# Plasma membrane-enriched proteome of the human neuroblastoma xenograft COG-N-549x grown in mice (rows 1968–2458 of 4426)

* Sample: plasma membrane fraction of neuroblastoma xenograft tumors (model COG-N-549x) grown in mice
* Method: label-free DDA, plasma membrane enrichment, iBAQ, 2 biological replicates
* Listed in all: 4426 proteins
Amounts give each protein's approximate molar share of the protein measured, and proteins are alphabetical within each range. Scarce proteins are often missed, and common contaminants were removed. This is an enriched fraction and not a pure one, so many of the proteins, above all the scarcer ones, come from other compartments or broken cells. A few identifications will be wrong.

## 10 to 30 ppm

| gene | annotated in |
| --- | --- |
| ACAT1 | mitochondrion |
| ACHE | synapse and secreted |
| ACO2 | mitochondrion |
| ACOX1 | peroxisome |
| ADCY6 | cell membrane and cell projection |
| ADCYAP1R1 | cell membrane |
| ADGRB3 | cell membrane |
| ADGRG1 | cell membrane and secreted |
| ADK | nucleus and cytoplasm |
| AFG3L2 | mitochondrion |
| AGAP3 | cytoplasm |
| AGK | mitochondrion |
| AGPAT4 | endoplasmic reticulum |
| AGPAT5 | endoplasmic reticulum and nucleus |
| AHNAK | nucleus |
| AIMP2 | cytoplasm and cytosol |
| AKR1C1 | cytoplasm and cytosol |
| AKT3 | nucleus and cytoplasm |
| ALDH16A1 |  |
| ALDH9A1 | cytoplasm and cytosol |
| ALG1 | endoplasmic reticulum |
| ALG11 | endoplasmic reticulum |
| ANKS1A | cytoplasm and cell projection |
| AP3B2 | cytoplasmic vesicle and clathrin-coated vesicle membrane |
| APEH | cytoplasm |
| APP | cell membrane and membrane |
| ARFGAP1 | cytoplasm and Golgi |
| ARFIP1 | Golgi |
| ARFIP2 | Golgi |
| ARHGAP17 | membrane and cytoplasm |
| ARIH1 | cytoplasm and nucleus |
| ARL6 | cell projection and cilium membrane |
| ARMC1 | cytoplasm and mitochondrion |
| ARMT1 |  |
| ASF1A | nucleus and chromosome |
| ASL |  |
| ATP1A2 | membrane and cell membrane |
| ATP2A3 | nucleus and endoplasmic reticulum |
| ATP6AP2 | endoplasmic reticulum and lysosome |
| ATP9A | early endosome membrane and recycling endosome membrane |
| B4GAT1 | Golgi |
| BAIAP2 | cytoplasm and membrane |
| BCAS2 | nucleus and nucleolus |
| BCS1L | mitochondrion |
| BIN1 | nucleus and cytoplasm |
| BLOC1S2 | cytoplasm and cytoskeleton |
| BORCS7 | lysosome |
| C19orf25 |  |
| CACNA2D3 | membrane |
| CAD | cytoplasm and nucleus |
| CAMK4 | cytoplasm and nucleus |
| CANT1 | endoplasmic reticulum and Golgi |
| CARM1 | nucleus and cytoplasm |
| CASP3 | cytoplasm |
| CBS | cytoplasm and nucleus |
| CBX1 | nucleus |
| CCNYL1 | cell membrane |
| CCZ1/CCZ1B | lysosome |
| CD2BP2 | cytoplasm and nucleus |
| CD44 | cell membrane and cell projection |
| CD58 | cell membrane |
| CD63 | cell membrane and lysosome |
| CDC34 | cytoplasm and nucleus |
| CEND1 | membrane |
| CEP170 | cytoplasm and cytoskeleton |
| CEP44 | cytoplasm and cytoskeleton |
| CFAP298 | cytoplasm and cytoskeleton |
| CHID1 | secreted and lysosome |
| CHRM3 | cell membrane and postsynaptic cell membrane |
| CHRNA3 | synaptic cell membrane and cell membrane |
| CIAO1 | cytoplasm |
| CLASP2 | cytoplasm and cytoskeleton |
| CLCN3 | early endosome membrane and late endosome membrane |
| CLCN6 | late endosome membrane |
| CLDN3 | cell junction and tight junction |
| CLN8 | endoplasmic reticulum |
| CMIP | nucleus and cytoplasm |
| CMTM3 | membrane |
| CNOT1 | cytoplasm and p-body |
| CNOT7 | nucleus and cytoplasm |
| CNOT9 | nucleus and cytoplasm |
| COA6 | mitochondrion |
| COG2 | Golgi |
| COLGALT1 | endoplasmic reticulum |
| COMMD3 | cytoplasm and nucleus |
| COMMD4 | cytoplasm and nucleus |
| COMMD9 | nucleus and cytoplasmic vesicle |
| COX20 | mitochondrion |
| CPLX2 | cytoplasm and cytosol |
| CPPED1 | cytoplasm |
| CPSF6 | nucleus and nucleoplasm |
| CRELD2 | endoplasmic reticulum |
| CRK | cytoplasm and cell membrane |
| CRYAB | cytoplasm and nucleus |
| CRYZ | cytoplasm |
| CRYZL1 | early endosome |
| CUL2 | nucleus |
| CUL4B | cytoplasm and nucleus |
| CYB5R1 | membrane |
| CYBB | cell membrane |
| CYRIA | membrane |
| DAAM1 | cytoplasm and cytoskeleton |
| DAG1 | secreted and extracellular space |
| DCLK1 |  |
| DCTN5 | cytoplasm and cytoskeleton |
| DCTPP1 | mitochondrion and nucleus |
| DCUN1D1 | nucleus and cytoplasm |
| DDX18 | nucleus and nucleolus |
| DEGS1 | mitochondrion and endoplasmic reticulum |
| DERA | cytoplasm and cytoplasmic granule |
| DES | cytoplasm and myofibril |
| DHCR7 | endoplasmic reticulum |
| DHRS1 | endoplasmic reticulum |
| DIS3 | cytoplasm and nucleus |
| DLD | mitochondrion and nucleus |
| DNAJA4 | membrane |
| DNAJC8 | nucleus |
| DNPH1 | cytoplasm and nucleus |
| DOCK10 | nucleus and cytoplasm |
| DRAP1 | nucleus |
| DUSP12 | nucleus and cytoplasm |
| EDC3 | cytoplasm and p-body |
| EEFSEC | cytoplasm and nucleus |
| EFNB1 | cell membrane and membrane raft |
| EFR3A | cell membrane and cytoplasm |
| EHD3 | recycling endosome membrane and cell membrane |
| EIF1B |  |
| EIF2AK2 | cytoplasm and nucleus |
| EIF2B5 | cytoplasm and cytosol |
| EIF4EBP2 | cytoplasm and nucleus |
| EIPR1 | Golgi |
| ELAPOR2 | cell membrane |
| ELAVL1 | cytoplasm and nucleus |
| ELAVL4 | cytoplasm and perikaryon |
| ELP1 | cytoplasm and nucleus |
| ELP3 | cytoplasm and nucleus |
| EMILIN1 | secreted and extracellular space |
| EML4 | cytoplasm and cytoskeleton |
| EPB42 | cell membrane and cytoplasm |
| EPHB3 | cell membrane and cell projection |
| EPM2AIP1 | endoplasmic reticulum |
| EPS15L1 | cell membrane and nucleus |
| ERLEC1 | endoplasmic reticulum |
| ERLIN1 | endoplasmic reticulum |
| EXOC1 | midbody and midbody ring |
| EXOC4 | midbody and midbody ring |
| EXOC7 | cytoplasm and cytosol |
| EYA4 | cytoplasm and nucleus |
| FADS1 | endoplasmic reticulum and mitochondrion |
| FAM162A | mitochondrion |
| FAM162B | membrane |
| FAM171A1 | cell membrane |
| FAM171A2 | membrane |
| FAM174A | membrane |
| FAM8A1 | membrane |
| FARSB | cytoplasm |
| FBL | nucleus and nucleolus |
| FBLN1 | secreted and extracellular space |
| FBXO7 | cytoplasm and nucleus |
| FKBP9 | endoplasmic reticulum |
| FLAD1 | mitochondrion and cytoplasm |
| FLNB | cytoplasm and cell cortex |
| FUBP1 | nucleus |
| G3BP1 | cytoplasm and cytosol |
| GAPVD1 | membrane and endosome |
| GATD3 | mitochondrion |
| GCLM |  |
| GEMIN7 | nucleus and nucleoplasm |
| GGA1 | Golgi and endosome membrane |
| GGA2 | Golgi and endosome membrane |
| GIT2 |  |
| GM2A | lysosome |
| GMPR2 |  |
| GNB5 | membrane |
| GNL1 |  |
| GNPAT | peroxisome |
| GNPDA2 | cytoplasm |
| GOLIM4 | Golgi and endosome membrane |
| GOLPH3 | Golgi and mitochondrion |
| GPAA1 | endoplasmic reticulum |
| GPD2 | mitochondrion |
| GPN1 | cytoplasm and nucleus |
| GRK6 | membrane |
| GSN | cytoplasm and cytoskeleton |
| GSPT2 | cytoplasm |
| GSTO1 | cytoplasm and cytosol |
| GSTT2B/GSTT2 | cytoplasm and cytosol |
| GTF2F1 | nucleus |
| GTPBP1 | cytoplasm |
| HAGH | mitochondrion and cytoplasm |
| HCCS | mitochondrion and membrane |
| HEBP2 | cytoplasm and mitochondrion |
| HMGN1 | nucleus and cytoplasm |
| HNRNPDL | nucleus and cytoplasm |
| HNRNPH3 | nucleus |
| HNRNPLL |  |
| HNRNPUL2 | nucleus |
| HS1BP3 |  |
| HSD17B7 | endoplasmic reticulum |
| HSDL1 | mitochondrion |
| HSPA13 | microsome and endoplasmic reticulum |
| HSPE1 | mitochondrion |
| HYPK | nucleus and cytoplasm |
| ICMT | endoplasmic reticulum |
| IDH3A | mitochondrion |
| IFT27 | cell projection and cilium |
| INA |  |
| INPP5A | cell membrane and cell projection |
| INSR | cell membrane and late endosome |
| ITGA5 | cell membrane and cell junction |
| ITGA6 | cell membrane |
| ITGA7 | membrane |
| ITPA | cytoplasm |
| JMJD6 | nucleus and nucleoplasm |
| JPT2 | cytoplasm and nucleus |
| KCMF1 | cytoplasm and late endosome |
| KCNAB2 | cytoplasm and membrane |
| KCND3 | cell membrane and sarcolemma |
| KCNIP4 | cell membrane and cytoplasm |
| KCTD12 | presynaptic cell membrane and postsynaptic cell membrane |
| KDELR2 | endoplasmic reticulum and Golgi |
| KIAA1549L | membrane |
| KIDINS220 | membrane and late endosome |
| KIF26B | cytoplasm and cytoskeleton |
| KLC4 | cytoplasm and cytoskeleton |
| KPNA2 | cytoplasm and nucleus |
| KXD1 | lysosome |
| LAMP2 | lysosome and endosome membrane |
| LIX1L |  |
| LONP1 | mitochondrion |
| LRPPRC | mitochondrion and nucleus |
| LRRC40 |  |
| LZTFL1 | cytoplasm |
| MACROH2A2 | nucleus and chromosome |
| MAGEA4 |  |
| MAP1S | nucleus and cytoplasm |
| MAP2K4 | cytoplasm and nucleus |
| MAPK3 | cytoplasm and nucleus |
| MAPRE3 | cytoplasm and cytoskeleton |
| MAPT | cytoplasm and cytosol |
| MARCHF5 | mitochondrion and endoplasmic reticulum |
| MARVELD1 | cell membrane and cytoplasm |
| MCM2 | nucleus and chromosome |
| MCM3 | nucleus and chromosome |
| MCM4 | nucleus and chromosome |
| MCM6 | nucleus and chromosome |
| MCM7 | nucleus and chromosome |
| MCRIP1 | nucleus and cytoplasm |
| MEAK7 | membrane and cytoplasm |
| MEST | endoplasmic reticulum |
| METAP2 | cytoplasm |
| MFHAS1 | cytoplasm |
| MFSD10 | nucleus and cell membrane |
| MGRN1 | early endosome and cytoplasm |
| MIA3 | endoplasmic reticulum |
| MLLT11 | nucleus and cytoplasm |
| MOB3A |  |
| MPST | cytoplasm and mitochondrion |
| MRI1 | nucleus and cytoplasm |
| MRPL32 | mitochondrion |
| MRPS26 | mitochondrion |
| MT-ND4 | mitochondrion |
| MT-ND5 | mitochondrion |
| MTFR1L | mitochondrion |
| MYH14 |  |
| MYO5A |  |
| MYO6 | Golgi and nucleus |
| NAA10 | cytoplasm and nucleus |
| NAA15 | cytoplasm and nucleus |
| NAE1 | cell membrane |
| NAXD | mitochondrion |
| NCAPG | nucleus and cytoplasm |
| NCSTN | membrane and cytoplasmic vesicle membrane |
| NDRG2 | cytoplasm and perinuclear region |
| NDUFAB1 | mitochondrion |
| NDUFB3 | mitochondrion |
| NDUFV3 | mitochondrion |
| NECTIN2 | cell membrane |
| NELFB | nucleus |
| NELFCD | nucleus |
| NHERF2 | endomembrane system and nucleus |
| NIBAN2 | cytoplasm and cytosol |
| NIT2 | cytoplasm |
| NMT1 | cytoplasm and cytosol |
| NOP58 | nucleus and nucleolus |
| NPC1 | late endosome membrane and lysosome |
| NSG2 | membrane and Golgi |
| NT5C | cytoplasm |
| NT5C1A | cytoplasm |
| NUDCD1 | cytoplasm and nucleus |
| NUDT2 |  |
| NUP133 | nucleus and nuclear pore complex |
| NUP160 | nucleus and nuclear pore complex |
| NUP35 | nucleus and nuclear pore complex |
| NUP88 | nucleus and nuclear pore complex |
| NUP93 | nucleus and nuclear pore complex |
| ORMDL1 | endoplasmic reticulum |
| OS9 | endoplasmic reticulum |
| OSTF1 | cytoplasm |
| P4HA1 | endoplasmic reticulum |
| PACC1 | cell membrane |
| PAG1 | cell membrane |
| PAK1 | cytoplasm and cell junction |
| PALM3 | cytoplasm and cell membrane |
| PAM | cytoplasmic vesicle and secretory vesicle membrane |
| PAPSS1 |  |
| PBDC1 |  |
| PCDH20 | cell membrane |
| PCDHB8 | cell membrane |
| PCYT1B | cytoplasm and endoplasmic reticulum |
| PDHB | mitochondrion |
| PEX11B | peroxisome |
| PFKL | cytoplasm |
| PGAP4 | Golgi |
| PGP |  |
| PHF5A | nucleus |
| PHOX2A | nucleus |
| PI4K2A | Golgi and membrane raft |
| PIN4 | nucleus and nucleolus |
| PIRT | membrane |
| PJA2 | cytoplasm and cell membrane |
| PLEC | cytoplasm and cytoskeleton |
| PLIN1 | endoplasmic reticulum and lipid droplet |
| PLOD3 | rough endoplasmic reticulum and endoplasmic reticulum |
| PLPP6 | endoplasmic reticulum and nucleus |
| PLSCR3 | mitochondrion and nucleus |
| PMPCB | mitochondrion |
| POGLUT1 | endoplasmic reticulum |
| POGLUT2 | endoplasmic reticulum |
| POGLUT3 | endoplasmic reticulum |
| POLR2C | nucleus |
| POLR2E | nucleus and nucleolus |
| POLR2I | nucleus and nucleolus |
| POLR2L | nucleus and nucleolus |
| POTEE |  |
| PPAT |  |
| PPM1A | nucleus and cytoplasm |
| PPP1R14B | cytoplasm |
| PPP1R16A | cell membrane |
| PPP6R3 | cytoplasm and nucleus |
| PRCP | lysosome |
| PRKAR1A | cell membrane |
| PRNP | cell membrane and Golgi |
| PRPF8 | nucleus |
| PRPS2 |  |
| PRRT4 | membrane |
| PRTFDC1 |  |
| PSPC1 | nucleus and nucleolus |
| PTGFRN | endoplasmic reticulum and Golgi |
| PURA | nucleus |
| PURB | nucleus |
| PYCR2 | cytoplasm and mitochondrion |
| QNG1 |  |
| RAB27A | membrane and melanosome |
| RAB3GAP2 | cytoplasm and endoplasmic reticulum |
| RAB9B | cell membrane and cytoplasmic vesicle |
| RABL3 |  |
| RASA3 | cell membrane |
| RAVER1 | nucleus and cytoplasm |
| RBBP9 |  |
| REEP2 | membrane |
| REEP6 | endoplasmic reticulum and cytoplasmic vesicle |
| REPS1 | membrane and clathrin-coated pit |
| RETREG3 | endoplasmic reticulum |
| RFC2 | nucleus |
| RGS17 | membrane and synapse |
| RMND1 | mitochondrion |
| RNF126 | cytoplasm and nucleus |
| RNF150 | membrane |
| RNF170 | endoplasmic reticulum |
| RNF5 | cell membrane and mitochondrion |
| RNPS1 | nucleus and cytoplasm |
| RRAGB | cytoplasm and lysosome |
| SCP2 | peroxisome and cytoplasm |
| SEC16A | endoplasmic reticulum and Golgi |
| SEC62 | endoplasmic reticulum |
| SEH1L | chromosome and centromere |
| SERPINB6 | cytoplasm |
| SERPINE2 | secreted and extracellular space |
| SF1 | nucleus |
| SF3A3 | nucleus |
| SF3B1 | nucleus |
| SF3B3 | nucleus |
| SF3B5 | nucleus |
| SFT2D3 | membrane |
| SHC1 | cytoplasm and cell junction |
| SHOC2 | cytoplasm and nucleus |
| SIPA1L3 | apical cell membrane |
| SLC16A7 | cell membrane and basolateral cell membrane |
| SLC22A17 | cell membrane and vacuole |
| SLC25A17 | cytoplasm and peroxisome |
| SLC25A20 | mitochondrion |
| SLC35A4 | mitochondrion |
| SLC35B2 | Golgi |
| SLC35E1 | membrane |
| SLC38A1 | cell membrane |
| SLC38A2 | cell membrane |
| SLC7A14 | lysosome |
| SLC7A6 | cell membrane |
| SLC9A6 | endosome membrane and recycling endosome membrane |
| SMARCB1 | nucleus |
| SMARCC2 | nucleus |
| SMC4 | nucleus and cytoplasm |
| SNAP29 | cytoplasm and Golgi |
| SNAP91 | cell membrane and membrane |
| SNF8 | cytoplasm and endosome membrane |
| SNRPB2 | nucleus |
| SNX5 | endosome and early endosome |
| SPAG9 | cytoplasm and perinuclear region |
| SPG21 | cytoplasm and cytosol |
| SPTBN2 | cytoplasm and cytoskeleton |
| SRL | sarcoplasmic reticulum lumen and sarcoplasmic reticulum membrane |
| SRSF1 | cytoplasm and nucleus |
| SRSF11 | nucleus |
| STAMBP | nucleus and membrane |
| STARD3 | late endosome membrane |
| STARD3NL | late endosome membrane |
| STAU1 | cytoplasm and rough endoplasmic reticulum |
| SYPL1 | cytoplasmic vesicle membrane and melanosome |
| TAGLN | cytoplasm |
| TBC1D10B | cytoplasm and cell membrane |
| TBCC | cytoplasm |
| TBL2 |  |
| TGFBR1 | cell membrane and cell junction |
| TGOLN2 | cell membrane and Golgi |
| THSD7A | cell membrane and cell projection |
| TIGAR | cytoplasm and nucleus |
| TIMM10 | mitochondrion |
| TIMM17B | mitochondrion |
| TIMM44 | mitochondrion |
| TJP1 | cell membrane and cell junction |
| TMEM11 | mitochondrion |
| TMEM120A | cell membrane and nucleus |
| TMEM126A | mitochondrion |
| TMEM163 | cytoplasmic vesicle and secretory vesicle |
| TMEM169 | membrane |
| TMEM181 | membrane |
| TMEM184C | membrane |
| TMEM41A | membrane |
| TMEM41B | endoplasmic reticulum and endomembrane system |
| TMEM87A | cell membrane and Golgi |
| TMX3 | endoplasmic reticulum |
| TNC | secreted and extracellular space |
| TNFRSF10D | membrane |
| TNPO3 | nucleus and cytoplasm |
| TOLLIP | cytoplasm and endosome |
| TOM1L2 |  |
| TPM2 | cytoplasm and cytoskeleton |
| TPP1 | lysosome and melanosome |
| TRAPPC4 | postsynaptic cell membrane and Golgi |
| TRAPPC5 | Golgi and endoplasmic reticulum |
| TRIM29 | cytoplasm and lysosome |
| TRRAP | nucleus |
| TSC22D1 | cytoplasm and nucleus |
| TSPAN2 | membrane |
| TSPAN6 | membrane |
| TSPAN7 | membrane |
| TTC1 |  |
| TUBB2A | cytoplasm and cytoskeleton |
| TVP23B/TVP23C | membrane |
| UBA6 |  |
| UBAC2 | endoplasmic reticulum |
| UBAP2L | nucleus and chromosome |
| UBE2C |  |
| UBR4 | cytoplasm and cytoskeleton |
| UBXN6 | cytoplasm and cytosol |
| UBXN7 | nucleus |
| UGDH |  |
| ULBP3 | cell membrane |
| UNC119B | cell projection and cilium |
| USP46 | cytoplasm |
| USP9X | cytoplasm and cytosol |
| VAC14 | endosome membrane and microsome membrane |
| VAT1L |  |
| VKORC1L1 | endoplasmic reticulum |
| VLDLR | cell membrane and membrane |
| VPS16 | late endosome membrane and lysosome |
| VPS26A | cytoplasm and endosome membrane |
| VPS26B | cytoplasm and membrane |
| VPS26C | endosome |
| VSTM2L |  |
| WDR48 | nucleus and cytoplasm |
| WDR82 | nucleus and chromosome |
| WDR91 | early endosome membrane and late endosome membrane |
| XPOT | nucleus and cytoplasm |
| XXYLT1 | endoplasmic reticulum |
| YIF1A | endoplasmic reticulum and Golgi |
| YIPF4 | Golgi |
| YME1L1 | mitochondrion |
| ZNF207 | nucleus and chromosome |
| ZPR1 | nucleus and nucleolus |